# Proteins in serum-free conditioned medium of human KRAS-mutant pancreatic cancer cell lines (1 to 258 of 4139)

Three human pancreatic cancer cell lines with KRAS mutations (CAPAN1, DANG, MIAPACA2) were kept in serum-free medium for 24 hours. The conditioned medium was collected and analysed by multiplexed mass spectrometry to catalogue the proteins they release. Data from the three lines are pooled here.

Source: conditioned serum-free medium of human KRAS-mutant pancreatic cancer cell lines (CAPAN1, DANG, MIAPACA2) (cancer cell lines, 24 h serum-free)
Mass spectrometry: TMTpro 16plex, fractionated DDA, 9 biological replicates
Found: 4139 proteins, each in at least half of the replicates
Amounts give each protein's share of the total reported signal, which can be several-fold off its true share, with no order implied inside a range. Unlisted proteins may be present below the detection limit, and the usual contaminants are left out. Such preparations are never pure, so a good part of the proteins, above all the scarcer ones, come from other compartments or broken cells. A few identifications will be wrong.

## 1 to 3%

| gene | accession | protein name |
| --- | --- | --- |
| AHNAK | Q09666 | Neuroblast differentiation-associated protein AHNAK |

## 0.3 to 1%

| gene name | accession | description |
| --- | --- | --- |
| ACTN4 | O43707 | Alpha-actinin-4 |
| COL1A2 | P08123 | Collagen alpha-2(I) chain |
| EEF2 | P13639 | Elongation factor 2 |
| ENO1 | P06733 | Alpha-enolase |
| FLNB | O75369 | Filamin-B |
| GAPDH | P04406 | Glyceraldehyde-3-phosphate dehydrogenase |
| HSP90AB1 | P08238 | Heat shock protein HSP 90-beta |
| HSPA8 | P11142 | Heat shock cognate 71 kDa protein |
| HSPG2 | P98160 | Basement membrane-specific heparan sulfate proteoglycan core protein |
| KRT8 | P05787 | Keratin, type II cytoskeletal 8 |
| KTN1 | Q86UP2 | Kinectin |
| LMNA | P02545 | Prelamin-A/C |
| MYH9 | P35579 | Myosin-9 |
| NCL | P19338 | Nucleolin |
| NPM1 | P06748 | Nucleophosmin |
| PKM | P14618 | Pyruvate kinase PKM |
| SPTAN1 | Q13813 | Spectrin alpha chain, non-erythrocytic 1 |
| STIP1 | P31948 | Stress-induced-phosphoprotein 1 |
| VIM | P08670 | Vimentin |

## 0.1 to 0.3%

| gene | protein id | description |
| --- | --- | --- |
| AARS1 | P49588 | Alanine--tRNA ligase, cytoplasmic |
| ACLY | P53396 | ATP-citrate synthase |
| ACTN1 | P12814 | Alpha-actinin-1 |
| AGRN | O00468 | Agrin |
| AHCY | P23526 | Adenosylhomocysteinase |
| ALDH1A1 | P00352 | Aldehyde dehydrogenase 1A1 |
| ALDOA | P04075 | Fructose-bisphosphate aldolase A |
| ANXA1 | P04083 | Annexin A1 |
| ANXA2 | P07355 | Annexin A2 |
| APLP2 | Q06481 | Amyloid beta precursor like protein 2 |
| APP | P05067 | Amyloid-beta precursor protein |
| ATIC | P31939 | Bifunctional purine biosynthesis protein ATIC |
| CAD | P27708 | Multifunctional protein CAD |
| CALM3 | P0DP25 | Calmodulin-3 |
| CALR | P27797 | Calreticulin |
| CAND1 | Q86VP6 | Cullin-associated NEDD8-dissociated protein 1 |
| CAP1 | Q01518 | Adenylyl cyclase-associated protein 1 |
| CCT2 | P78371 | T-complex protein 1 subunit beta |
| CCT3 | P49368 | T-complex protein 1 subunit gamma |
| CCT4 | P50991 | T-complex protein 1 subunit delta |
| CCT5 | P48643 | T-complex protein 1 subunit epsilon |
| CCT6A | P40227 | T-complex protein 1 subunit zeta |
| CCT7 | Q99832 | T-complex protein 1 subunit eta |
| CCT8 | P50990 | T-complex protein 1 subunit theta |
| CD109 | Q6YHK3 | CD109 antigen |
| CFL1 | P23528 | Cofilin-1 |
| CLIC1 | O00299 | Chloride intracellular channel protein 1 |
| CLSTN1 | O94985 | Calsyntenin-1 |
| CLTC | Q00610 | Clathrin heavy chain 1 |
| CLU | P10909 | Clusterin |
| COL12A1 | Q99715 | Collagen alpha-1(XII) chain |
| COL1A1 | P02452 | Collagen alpha-1(I) chain |
| COL6A1 | P12109 | Collagen alpha-1(VI) chain |
| CSE1L | P55060 | Exportin-2 |
| CTSD | P07339 | Cathepsin D |
| CTTN | Q14247 | Src substrate cortactin |
| DARS1 | P14868 | Aspartate--tRNA ligase, cytoplasmic |
| DDB1 | Q16531 | DNA damage-binding protein 1 |
| DHX9 | Q08211 | ATP-dependent RNA helicase A |
| DYNC1H1 | Q14204 | Cytoplasmic dynein 1 heavy chain 1 |
| EEA1 | Q15075 | Early endosome antigen 1 |
| EEF1B2 | P24534 | Elongation factor 1-beta |
| EEF1G | P26641 | Elongation factor 1-gamma |
| EIF3A | Q14152 | Eukaryotic translation initiation factor 3 subunit A |
| EIF5A | P63241 | Eukaryotic translation initiation factor 5A-1 |
| EIF5B | O60841 | Eukaryotic translation initiation factor 5B |
| EPRS1 | P07814 | Bifunctional glutamate/proline--tRNA ligase |
| EZR | P15311 | Ezrin |
| FAM3C | Q92520 | Protein FAM3C |
| FASN | P49327 | Fatty acid synthase |
| FH | P07954 | Fumarate hydratase, mitochondrial |
| FKBP4 | Q02790 | Peptidyl-prolyl cis-trans isomerase FKBP4 |
| FLNC | Q14315 | Filamin-C |
| FSCN1 | Q16658 | Fascin |
| GARS1 | P41250 | Glycine--tRNA ligase |
| GART | P22102 | Trifunctional purine biosynthetic protein adenosine-3 |
| GDI2 | P50395 | Rab GDP dissociation inhibitor beta |
| GMPS | P49915 | GMP synthase [glutamine-hydrolyzing] |
| GOLM1 | Q8NBJ4 | Golgi membrane protein 1 |
| GOT2 | P00505 | Aspartate aminotransferase, mitochondrial |
| GPI | P06744 | Glucose-6-phosphate isomerase |
| GSTP1 | P09211 | Glutathione S-transferase P |
| HDGF | P51858 | Hepatoma-derived growth factor |
| HMGB1 | P09429 | High mobility group protein B1 |
| HMGN2 | P05204 | Non-histone chromosomal protein HMG-17 |
| HNRNPA1 | P09651 | Heterogeneous nuclear ribonucleoprotein A1 |
| HNRNPA2B1 | P22626 | Heterogeneous nuclear ribonucleoproteins A2/B1 |
| HNRNPC | P07910 | Heterogeneous nuclear ribonucleoproteins C1/C2 |
| HNRNPK | P61978 | Heterogeneous nuclear ribonucleoprotein K |
| HSP90AA1 | P07900 | Heat shock protein HSP 90-alpha |
| HSP90B1 | P14625 | Endoplasmin |
| HSPA1B | P0DMV9 | Heat shock 70 kDa protein 1B |
| HSPA4 | P34932 | Heat shock 70 kDa protein 4 |
| HSPA5 | P11021 | Endoplasmic reticulum chaperone BiP |
| HSPA9 | P38646 | Stress-70 protein, mitochondrial |
| HSPB1 | P04792 | Heat shock protein beta-1 |
| HSPD1 | P10809 | 60 kDa heat shock protein, mitochondrial |
| HSPE1 | P61604 | 10 kDa heat shock protein, mitochondrial |
| HSPH1 | Q92598 | Heat shock protein 105 kDa |
| HYOU1 | Q9Y4L1 | Hypoxia up-regulated protein 1 |
| IPO5 | O00410 | Importin-5 |
| IQGAP1 | P46940 | Ras GTPase-activating-like protein IQGAP1 |
| KARS1 | Q15046 | Lysine--tRNA ligase |
| KHSRP | Q92945 | Far upstream element-binding protein 2 |
| KPNB1 | Q14974 | Importin subunit beta-1 |
| KRT18 | P05783 | Keratin, type I cytoskeletal 18 |
| LAMA4 | Q16363 | Laminin subunit alpha-4 |
| LAMA5 | O15230 | Laminin subunit alpha-5 |
| LAMB1 | P07942 | Laminin subunit beta-1 |
| LAMC1 | P11047 | Laminin subunit gamma-1 |
| LCN2 | P80188 | Neutrophil gelatinase-associated lipocalin |
| LCP1 | P13796 | Plastin-2 |
| LDHA | P00338 | L-lactate dehydrogenase A chain |
| LDHB | P07195 | L-lactate dehydrogenase B chain |
| LGALS1 | P09382 | Galectin-1 |
| LGALS3BP | Q08380 | Galectin-3-binding protein |
| LIMA1 | Q9UHB6 | LIM domain and actin-binding protein 1 |
| LMNB1 | P20700 | Lamin-B1 |
| LTA4H | P09960 | Leukotriene A-4 hydrolase |
| MAP4 | P27816 | Microtubule-associated protein 4 |
| MCM6 | Q14566 | DNA replication licensing factor MCM6 |
| MDH2 | P40926 | Malate dehydrogenase, mitochondrial |
| MET | P08581 | Hepatocyte growth factor receptor |
| MKI67 | P46013 | Proliferation marker protein Ki-67 |
| MMP1 | P03956 | Interstitial collagenase |
| MSN | P26038 | Moesin |
| MTHFD1 | P11586 | C-1-tetrahydrofolate synthase, cytoplasmic |
| MVP | Q14764 | Major vault protein |
| NASP | P49321 | Nuclear autoantigenic sperm protein |
| NOLC1 | Q14978 | Nucleolar and coiled-body phosphoprotein 1 |
| NPEPPS | P55786 | Puromycin-sensitive aminopeptidase |
| NUCB1 | Q02818 | Nucleobindin-1 |
| NUMA1 | Q14980 | Nuclear mitotic apparatus protein 1 |
| P4HB | P07237 | Protein disulfide-isomerase |
| PABPC1 | P11940 | Polyadenylate-binding protein 1 |
| PARP1 | P09874 | Poly [ADP-ribose] polymerase 1 |
| PDCD6IP | Q8WUM4 | Programmed cell death 6-interacting protein |
| PDIA3 | P30101 | Protein disulfide-isomerase A3 |
| PDIA4 | P13667 | Protein disulfide-isomerase A4 |
| PFN1 | P07737 | Profilin-1 |
| PGK1 | P00558 | Phosphoglycerate kinase 1 |
| PLAT | P00750 | Tissue-type plasminogen activator |
| PLAU | P00749 | Urokinase-type plasminogen activator |
| PLOD1 | Q02809 | Procollagen-lysine,2-oxoglutarate 5-dioxygenase 1 |
| PPIA | P62937 | Peptidyl-prolyl cis-trans isomerase A |
| PPL | O60437 | Periplakin |
| PPM1G | O15355 | Protein phosphatase 1G |
| PRDX1 | Q06830 | Peroxiredoxin-1 |
| PRKDC | P78527 | DNA-dependent protein kinase catalytic subunit |
| PSAP | P07602 | Prosaposin |
| PSMD2 | Q13200 | 26S proteasome non-ATPase regulatory subunit 2 |
| PYGB | P11216 | Glycogen phosphorylase, brain form |
| PYGL | P06737 | Glycogen phosphorylase, liver form |
| QSOX1 | O00391 | Sulfhydryl oxidase 1 |
| RARS1 | P54136 | Arginine--tRNA ligase, cytoplasmic |
| RECQL | P46063 | ATP-dependent DNA helicase Q1 |
| RPL4 | P36578 | Large ribosomal subunit protein uL4 |
| RPLP2 | P05387 | Large ribosomal subunit protein P2 |
| RPS3 | P23396 | Small ribosomal subunit protein uS3 |
| RPS3A | P61247 | Small ribosomal subunit protein eS1 |
| RRBP1 | Q9P2E9 | Ribosome-binding protein 1 |
| S100A11 | P31949 | Protein S100-A11 |
| S100A4 | P26447 | Protein S100-A4 |
| SCG2 | P13521 | Secretogranin-2 |
| SERBP1 | Q8NC51 | SERPINE1 mRNA-binding protein 1 |
| SERPINA3 | P01011 | Alpha-1-antichymotrypsin |
| SERPINE1 | P05121 | Plasminogen activator inhibitor 1 |
| SERPINH1 | P50454 | Serpin H1 |
| SF3A1 | Q15459 | Splicing factor 3A subunit 1 |
| SF3B1 | O75533 | Splicing factor 3B subunit 1 |
| SF3B3 | Q15393 | Splicing factor 3B subunit 3 |
| SFPQ | P23246 | Splicing factor, proline- and glutamine-rich |
| SND1 | Q7KZF4 | Staphylococcal nuclease domain-containing protein 1 |
| SNRNP200 | O75643 | U5 small nuclear ribonucleoprotein 200 kDa helicase |
| SPTBN1 | Q01082 | Spectrin beta chain, non-erythrocytic 1 |
| SSB | P05455 | Lupus La protein |
| STMN1 | P16949 | Stathmin |
| SUPT16H | Q9Y5B9 | FACT complex subunit SPT16 |
| TAGLN2 | P37802 | Transgelin-2 |
| TALDO1 | P37837 | Transaldolase |
| TARS1 | P26639 | Threonine--tRNA ligase 1, cytoplasmic |
| TCOF1 | Q13428 | Treacle protein |
| TCP1 | P17987 | T-complex protein 1 subunit alpha |
| TFRC | P02786 | Transferrin receptor protein 1 |
| TGFBI | Q15582 | Transforming growth factor-beta-induced protein ig-h3 |
| TKT | P29401 | Transketolase |
| TLN1 | Q9Y490 | Talin-1 |
| TPI1 | P60174 | Triosephosphate isomerase |
| TPR | P12270 | Nucleoprotein TPR |
| TXNRD1 | Q16881 | Thioredoxin reductase 1, cytoplasmic |
| UBA1 | P22314 | Ubiquitin-like modifier-activating enzyme 1 |
| VCP | P55072 | Transitional endoplasmic reticulum ATPase |
| VWF | P04275 | von Willebrand factor |
| WDR1 | O75083 | WD repeat-containing protein 1 |
| XRCC5 | P13010 | X-ray repair cross-complementing protein 5 |
| XRCC6 | P12956 | X-ray repair cross-complementing protein 6 |
| YWHAZ | P63104 | 14-3-3 protein zeta/delta |

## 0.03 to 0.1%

| gene | accession | protein |
| --- | --- | --- |
| ADAM10 | O14672 | Disintegrin and metalloproteinase domain-containing protein 10 |
| AKR1B1 | P15121 | Aldo-keto reductase family 1 member B1 |
| ALDH1A3 | P47895 | Retinaldehyde dehydrogenase 3 |
| ARCN1 | P48444 | Coatomer subunit delta |
| CALB2 | P22676 | Calretinin |
| CD44 | P16070 | CD44 antigen |
| CDH2 | P19022 | Cadherin-2 |
| COL5A2 | P05997 | Collagen alpha-2(V) chain |
| COPA | P53621 | Coatomer subunit alpha |
| CYCS | P99999 | Cytochrome c |
| DAG1 | Q14118 | Dystroglycan 1 |
| DBI | P07108 | Acyl-CoA-binding protein |
| DDX21 | Q9NR30 | Nucleolar RNA helicase 2 |
| DMBT1 | Q9UGM3 | Scavenger receptor cysteine-rich domain-containing protein DMBT1 |
| DSP | P15924 | Desmoplakin |
| EIF3B | P55884 | Eukaryotic translation initiation factor 3 subunit B |
| FAT1 | Q14517 | Protocadherin Fat 1 |
| FBN1 | P35555 | Fibrillin-1 |
| GANAB | Q14697 | Neutral alpha-glucosidase AB |
| GOT1 | P17174 | Aspartate aminotransferase, cytoplasmic |
| GSN | P06396 | Gelsolin |
| HNRNPM | P52272 | Heterogeneous nuclear ribonucleoprotein M |
| IARS1 | P41252 | Isoleucine--tRNA ligase, cytoplasmic |
| IDH1 | O75874 | Isocitrate dehydrogenase [NADP] cytoplasmic |
| IGF2R | P11717 | Cation-independent mannose-6-phosphate receptor |
| ILF2 | Q12905 | Interleukin enhancer-binding factor 2 |
| LAMA3 | Q16787 | Laminin subunit alpha-3 |
| LMNB2 | Q03252 | Lamin-B2 |
| LOXL2 | Q9Y4K0 | Lysyl oxidase homolog 2 |
| MACF1 | Q9UPN3 | Microtubule-actin cross-linking factor 1, isoforms 1/2/3/4/5 |
| MCM2 | P49736 | DNA replication licensing factor MCM2 |
| MDH1 | P40925 | Malate dehydrogenase, cytoplasmic |
| MMP2 | P08253 | 72 kDa type IV collagenase |
| NAMPT | P43490 | Nicotinamide phosphoribosyltransferase |
| PARK7 | Q99497 | Parkinson disease protein 7 |
| PCNA | P12004 | Proliferating cell nuclear antigen |
| PEBP1 | P30086 | Phosphatidylethanolamine-binding protein 1 |
| PLS3 | P13797 | Plastin-3 |
| PNP | P00491 | Purine nucleoside phosphorylase |
| PPA1 | Q15181 | Inorganic pyrophosphatase |
| PPIB | P23284 | Peptidyl-prolyl cis-trans isomerase B |
| PSMA1 | P25786 | Proteasome subunit alpha type-1 |
| PTPRF | P10586 | Receptor-type tyrosine-protein phosphatase F |
| RACK1 | P63244 | Small ribosomal subunit protein RACK1 |
| RPL3 | P39023 | Large ribosomal subunit protein uL3 |
| RPL5 | P46777 | Large ribosomal subunit protein uL18 |
| RPL6 | Q02878 | Large ribosomal subunit protein eL6 |
| RPLP0 | P05388 | Large ribosomal subunit protein uL10 |
| RPS2 | P15880 | Small ribosomal subunit protein uS5 |
| RUVBL2 | Q9Y230 | RuvB-like 2 |
| SEMA3A | Q14563 | Semaphorin-3A |
| SF3B2 | Q13435 | Splicing factor 3B subunit 2 |
| SOD1 | P00441 | Superoxide dismutase [Cu-Zn] |
| SRSF1 | Q07955 | Serine/arginine-rich splicing factor 1 |
| TGM2 | P21980 | Protein-glutamine gamma-glutamyltransferase 2 |
| TIMP2 | P16035 | Metalloproteinase inhibitor 2 |
| TNC | P24821 | Tenascin |
| TPP2 | P29144 | Tripeptidyl-peptidase 2 |
| TRIM28 | Q13263 | Transcription intermediary factor 1-beta |
| WARS1 | P23381 | Tryptophan--tRNA ligase, cytoplasmic |
| XPO1 | O14980 | Exportin-1 |

Secreted proteins such as tissue plasminogen activator (PLAT), agrin, perlecan, amyloid precursor protein and type I collagen rank among the top entries, next to epithelial keratins 8 and 18. Nuclear proteins such as Ki-67, DNA-PKcs and nucleolin also rank high; these are cellular proteins that reach the medium from the cells and are not actively secreted.